Title: Rattus norvegicus Paf1 – RNA polymerase II-associated factor 1 homolog

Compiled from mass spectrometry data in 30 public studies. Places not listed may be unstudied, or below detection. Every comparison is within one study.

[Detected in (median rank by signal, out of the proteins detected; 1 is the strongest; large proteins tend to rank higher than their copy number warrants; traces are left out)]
heart primordium  rank 880 of 7200 (1 study)
primitive heart tube  rank 1000 of 7100 (1 study)
INS-1 832/13 cells  rank 1200 of 3200 (1 study)
cultured neuronal cells  rank 1900 of 6300 (1 study)
spermatocytes  rank 1700 of 4300 (1 study)
astrocytes  rank 1700 of 3700 (1 study)
neurointermediate lobe of pituitary  rank 2400 of 7400 (2 studies, 2200 to 2600)
Sertoli cells  rank 2000 of 4400 (1 study)
spermatids  rank 2000 of 4200 (1 study)
heart ventricle  rank 1500 of 2100 (1 study)
atrial cardiomyocytes  rank 2200 of 4400 (1 study)
INS-1 cells  rank 2300 of 5000 (1 study)
INS-1E cells  rank 2700 of 6300 (2 studies, 1600 to 3800)
PC12 cells  rank 2100 of 3700 (2 studies, 2000 to 2100)
thymus  rank 2100 of 3800 (1 study)
cardiomyocytes  rank 2200 of 4000 (1 study)
RCS cells  rank 2000 of 3400 (1 study)
NR8383 cells  rank 3000 of 6000 (1 study)
prostate  rank 2400 of 3900 (1 study)
heart  rank 3200 of 6500 (2 studies, 2600 to 3800)
bone marrow mesenchymal stromal cells  rank 3600 of 7300 (1 study)
cerebellum molecular layer  rank 3400 of 5100 (1 study)
hippocampus  rank 4400 of 8000 (3 studies, 3700 to 4500)
testis  rank 3900 of 5600 (1 study)
right atrium  rank 4000 of 5700 (1 study)
frontal cortex  rank 4400 of 6700 (1 study)

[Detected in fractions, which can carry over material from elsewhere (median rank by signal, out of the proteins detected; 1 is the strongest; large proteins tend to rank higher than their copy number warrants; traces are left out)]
INS-1E cells, nucleus  rank 1100 of 9300 (1 study)
INS-1E cells, membranes  rank 2100 of 9300 (1 study)

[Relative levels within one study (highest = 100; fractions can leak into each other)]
fractions of INS-1E cells: nucleus 100, membranes 26, whole 12, cytoplasm 1

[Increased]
3 days of differentiation vs undifferentiated myoblasts [membrane-enriched fraction of rat L6 myoblast cell line differentiated into myotubes]: 2× (n=3)
7-day myotubes vs undifferentiated myoblasts [membrane-enriched fraction of rat L6 myoblast cell line differentiated into myotubes]: 2.2× (n=3)

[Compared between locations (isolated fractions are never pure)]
cytoplasm vs total lysate [Rattus norvegicus INS-1E cells]: 11× lower (n=3)
membrane fraction vs total lysate [Rattus norvegicus INS-1E cells]: 1.8× higher (n=3)
nucleus vs total lysate [Rattus norvegicus INS-1E cells]: 7.7× higher (n=3)